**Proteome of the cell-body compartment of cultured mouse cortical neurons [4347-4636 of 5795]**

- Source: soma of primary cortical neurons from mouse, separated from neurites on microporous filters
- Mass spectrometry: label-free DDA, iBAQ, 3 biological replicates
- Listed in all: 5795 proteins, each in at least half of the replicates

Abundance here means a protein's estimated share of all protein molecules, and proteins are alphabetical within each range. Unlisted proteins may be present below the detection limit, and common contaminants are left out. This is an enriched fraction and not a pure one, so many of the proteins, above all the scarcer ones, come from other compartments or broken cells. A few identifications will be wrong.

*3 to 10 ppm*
- Aamp
- Aars2: known location: mitochondrion
- Aatk: known location: membrane and cytoplasm
- Abcg1: known location: endoplasmic reticulum and Golgi
- Abcg2: known location: cell membrane and apical cell membrane
- Abhd5: known location: cytoplasm and lipid droplet
- Ablim2
- Adarb1: known location: nucleus and nucleolus
- Adcy5: known location: cell membrane and cell projection
- Adcy8: known location: cell membrane and basolateral cell membrane
- Adcy9: known location: cell membrane
- Adcyap1r1: known location: cell membrane
- Adgrb1: known location: cell membrane and cell projection
- Akr1b10
- Aldh1a1: known location: cytoplasm and cytosol
- Alg11: known location: endoplasmic reticulum
- Als2
- Amdhd2
- Ankrd50
- Anxa1: known location: nucleus and cytoplasm
- Arg2: known location: mitochondrion
- Arnt2: known location: nucleus
- Arpc1b: known location: cytoplasm and cytoskeleton
- Ash2l: known location: nucleus
- Atp2c1: known location: Golgi
- Atrnl1: known location: cell membrane
- Atxn7l3b: known location: cytoplasm
- Bbs1: known location: cell projection and cilium membrane
- Bcap29: known location: endoplasmic reticulum
- Bcar1: known location: cell junction and focal adhesion
- Bnip3: known location: mitochondrion
- Brd3: known location: nucleus and chromosome
- Bsdc1
- C2cd5: known location: cytoplasmic vesicle membrane and cytoplasm
- C9orf72: known location: nucleus and cytoplasm
- Cacna1b: known location: membrane
- Cacng3: known location: membrane
- Castor2: known location: cytoplasm and cytosol
- Cbl: known location: cytoplasm and cell membrane
- Ccdc43
- Ccnh: known location: nucleus
- Ccs: known location: cytoplasm
- Ccsap: known location: cytoplasm and cytoskeleton
- Ccz1: known location: lysosome
- Cdh11: known location: cell membrane
- Cdk5r2: known location: cell membrane
- Cdk5rap3: known location: endoplasmic reticulum and cytoplasm
- Cers4: known location: endoplasmic reticulum
- Chchd5: known location: mitochondrion
- Cldnd1: known location: cell junction and tight junction
- Cntnap4: known location: presynaptic cell membrane
- Cog1: known location: Golgi
- Cog4: known location: cytoplasm and cytosol
- Cog6: known location: Golgi
- Cpeb2: known location: cytoplasm
- Cpeb3: known location: cytoplasm and nucleus
- Cpsf1: known location: nucleus and nucleoplasm
- Cracdl
- Cradd: known location: cytoplasm and nucleus
- Cstpp1: known location: cytoplasm and cytoskeleton
- Ctcf: known location: nucleus and nucleoplasm
- Ctu1: known location: cytoplasm
- Cyth1: known location: cell membrane and cytoplasm
- Dact3
- Dagla: known location: cell membrane and cell projection
- Dcaf6: known location: nucleus
- Dffa: known location: cytoplasm
- Dlgap3: known location: cell membrane and postsynaptic density
- Dmac2: known location: mitochondrion
- Dpcd
- Dpp9: known location: cytoplasm and cytosol
- Dpy19l1: known location: endoplasmic reticulum
- Dvl3: known location: cytoplasm
- Dzank1: known location: cytoplasm and cytoskeleton
- Eepd1
- Egln1: known location: cytoplasm and nucleus
- Epb41: known location: nucleus and cytoplasm
- Erbb4: known location: cell membrane and nucleus
- Exosc3: known location: cytoplasm and nucleus
- Exosc4: known location: cytoplasm and nucleus
- Exosc9: known location: cytoplasm and nucleus
- Ext2: known location: Golgi and endoplasmic reticulum
- Fam219a
- Fastkd2: known location: mitochondrion
- Fer: known location: cytoplasm and cytoskeleton
- Fgd4: known location: cytoplasm and cytoskeleton
- Fhl2: known location: cytoplasm and nucleus
- Fkbp15: known location: cytoplasm and cell projection
- Fnbp1: known location: cytoplasm and cytoskeleton
- Frg1: known location: nucleus and cajal body
- Fubp3
- Gemin5: known location: nucleus and nucleoplasm
- Gga2: known location: Golgi and endosome membrane
- Glcci1
- Gnl3l: known location: nucleus and nucleolus
- Golgb1
- Gpat4: known location: endoplasmic reticulum
- Gpc2: known location: cell membrane and secreted
- Gprasp2
- Gria1: known location: cell membrane and endoplasmic reticulum
- Grik2: known location: cell membrane and postsynaptic cell membrane
- Gsn: known location: cytoplasm and cytoskeleton
- Gtf3c4: known location: nucleus
- Gtpbp8
- Guk1: known location: photoreceptor inner segment and cytoplasm
- Gyg1: known location: cytoplasm and nucleus
- H2-D1/H2-L: known location: membrane
- Hexd: known location: cytoplasm and nucleus
- Hpf1: known location: chromosome and nucleus
- Hsd17b11: known location: endoplasmic reticulum and lipid droplet
- Htra1: known location: cell membrane and secreted
- Ift27: known location: cell projection and cilium
- Ilk: known location: cell junction and focal adhesion
- Inpp5f: known location: membrane and clathrin-coated pit
- Ints3: known location: nucleus and cytoplasm
- Isy1: known location: nucleus
- Itch: known location: cell membrane and cytoplasm
- Itga3: known location: cell membrane and cell projection
- Jmjd6: known location: nucleus and nucleoplasm
- Jph1: known location: cell membrane and endoplasmic reticulum
- Kars1: known location: cytoplasm and cytosol
- Kbtbd2
- Kcna2: known location: cell membrane and membrane
- Kctd4
- Kif3c: known location: cytoplasm and cytoskeleton
- Lactb2: known location: mitochondrion
- Lims1: known location: cell junction and focal adhesion
- Llgl1: known location: early endosome membrane and Golgi
- Lmbr1: known location: membrane
- Lrch1: known location: cytoplasm
- Lrfn3: known location: cell membrane and cell projection
- Lrrc49: known location: cytoplasm and cytoskeleton
- Lrrc8c: known location: cell membrane and endoplasmic reticulum
- Lrrtm2: known location: cell membrane and postsynaptic cell membrane
- Lyar: known location: nucleus and nucleolus
- Lyplal1: known location: cytoplasm and cytosol
- Lzts1: known location: cytoplasm and cell membrane
- Maged2
- Man2a2: known location: Golgi
- Man2b1: known location: lysosome
- Mapkap1: known location: cell membrane and endoplasmic reticulum
- Mapre2
- Mcee: known location: mitochondrion
- Med19: known location: nucleus
- Mef2d: known location: nucleus
- Mettl22: known location: nucleus
- Mettl9: known location: endoplasmic reticulum and mitochondrion
- Mex3d: known location: cytoplasm and nucleus
- Mgat2: known location: Golgi
- Mia2
- Miga2: known location: mitochondrion
- Mlycd: known location: cytoplasm and mitochondrion
- Mon1b
- Mospd2: known location: endoplasmic reticulum
- Mrpl55: known location: mitochondrion
- Msrb2: known location: mitochondrion
- Mta3: known location: nucleus and cytoplasm
- Mtmr3: known location: cytoplasm and cytosol
- Mtmr6: known location: cytoplasm and endoplasmic reticulum
- Mtr: known location: cytoplasm
- Ndufaf5: known location: mitochondrion
- Nek7: known location: nucleus and cytoplasm
- Nemf: known location: cytoplasm and cytosol
- Nes
- Nfib: known location: nucleus
- Nop2: known location: nucleus and nucleolus
- Nosip: known location: cytoplasm and nucleus
- Nsmf: known location: nucleus and cytoplasm
- Nudcd1: known location: cytoplasm and nucleus
- Nudt16: known location: nucleus and nucleolus
- Nudt17
- Nup88: known location: nucleus and nuclear pore complex
- Osbpl9: known location: late endosome membrane and Golgi
- P33monox: known location: cytoplasm
- P4htm: known location: endoplasmic reticulum
- Pacsin3: known location: cytoplasm and cell membrane
- Parn: known location: nucleus and cytoplasm
- Parp14: known location: nucleus and cytoplasm
- Pars2: known location: mitochondrion
- Pcdh19: known location: cell membrane
- Pcdhgc4
- Pcdhgc5
- Pcsk1: known location: cytoplasmic vesicle and secretory vesicle
- Pdp2: known location: mitochondrion
- Pdzd8: known location: endoplasmic reticulum
- Pet100: known location: membrane and mitochondrion
- Pgap4: known location: Golgi
- Phf14: known location: nucleus and chromosome
- Plch2: known location: cytoplasm and cell membrane
- Plekha5
- Plpp6: known location: endoplasmic reticulum and nucleus
- Plxnc1: known location: membrane
- Pnp: known location: cytoplasm
- Polr2c: known location: nucleus
- Ppox: known location: mitochondrion
- Ppp1r10: known location: nucleus and chromosome
- Ppp1r37
- Ppp4r1
- Ppp4r2: known location: cytoplasm and cytoskeleton
- Prcc
- Prmt7: known location: cytoplasm and cytosol
- Prrc2b
- Ptprg: known location: membrane
- Ralgps1: known location: cytoplasm and cell membrane
- Raly: known location: nucleus
- Rap1gds1: known location: cytoplasm and cytosol
- Rb1cc1: known location: nucleus and cytoplasm
- Rbm7: known location: nucleus and nucleoplasm
- Rela: known location: nucleus and cytoplasm
- Rnf170: known location: endoplasmic reticulum
- Rnf40: known location: nucleus
- Rpp30: known location: nucleus and nucleolus
- Rps6kb1: known location: cytoplasm and synapse
- Rrm2b: known location: cytoplasm and nucleus
- Rrs1: known location: nucleus and nucleolus
- Rtf1: known location: nucleus and nucleoplasm
- Samhd1: known location: nucleus and chromosome
- Sanbr
- Sbf2: known location: cytoplasm and perinuclear region
- Scap: known location: endoplasmic reticulum and Golgi
- Scrib: known location: cell membrane and cell junction
- Sema4d: known location: cell membrane
- Sf1: known location: nucleus
- Sh3pxd2b: known location: cytoplasm and cell projection
- Sh3rf3
- Shisa7: known location: postsynaptic density membrane
- Slc24a4: known location: cell membrane and cytoplasm
- Slc25a18: known location: mitochondrion
- Slc30a5: known location: Golgi and cytoplasmic vesicle
- Slc35b1: known location: endoplasmic reticulum
- Slc38a7: known location: lysosome and cell projection
- Slc44a1: known location: cell membrane and mitochondrion
- Slc49a4: known location: lysosome
- Slc5a3: known location: apical cell membrane and basolateral cell membrane
- Slc9a7: known location: Golgi and recycling endosome membrane
- Slit2: known location: secreted
- Slitrk1: known location: membrane and secreted
- Slitrk4: known location: membrane and cell membrane
- Snrk: known location: nucleus
- Snx14: known location: lysosome and late endosome membrane
- Sorbs2: known location: cytoplasm and perinuclear region
- Sorcs3: known location: cell membrane and synaptic cell membrane
- Spock3: known location: secreted and extracellular space
- Sptan1: known location: cytoplasm and cytoskeleton
- Srd5a3: known location: endoplasmic reticulum
- St3gal5: known location: Golgi
- Stx18: known location: endoplasmic reticulum and Golgi
- Sun1: known location: nucleus and cytoplasmic vesicle
- Sv2c: known location: cytoplasmic vesicle and secretory vesicle
- Tbc1d22a
- Tbc1d22b
- Tbl1x: known location: nucleus
- Tceal1: known location: nucleus
- Tcf4: known location: nucleus
- Thg1l: known location: cytoplasm and mitochondrion
- Thra: known location: nucleus and cytoplasm
- Thumpd3: known location: cytoplasm
- Tiam1: known location: cell junction and cell membrane
- Timmdc1: known location: mitochondrion
- Tmed1: known location: cell membrane and endoplasmic reticulum
- Tmem101: known location: membrane
- Tmem130: known location: Golgi
- Tmem147: known location: endoplasmic reticulum and nucleus
- Tmem179: known location: membrane
- Top3b
- Tpmt: known location: cytoplasm
- Trmu: known location: mitochondrion
- Tspan9: known location: membrane
- Ttc3: known location: nucleus and cytoplasm
- Uap1l1
- Ubr1: known location: cytoplasm and cytosol
- Ubr2: known location: nucleus and chromosome
- Uprt: known location: cytoplasm and nucleus
- Use1: known location: endoplasmic reticulum
- Usp19: known location: endoplasmic reticulum
- Usp46: known location: cytoplasm
- Vcpkmt: known location: cytoplasm
- Vhl: known location: cytoplasm and cell membrane
- Wac: known location: nucleus
- Washc2: known location: early endosome membrane and cell membrane
- Wwox: known location: cytoplasm and nucleus
- Xpnpep3: known location: mitochondrion and cytoplasm
- Ythdc2: known location: cytoplasm and perinuclear region
- Zc3h14: known location: nucleus
- Zdhhc3: known location: Golgi
- Zmynd8
- Znf148: known location: nucleus
- Znf598: known location: cytoplasm and cytosol
- Znrf1: known location: endosome and lysosome
- Zzef1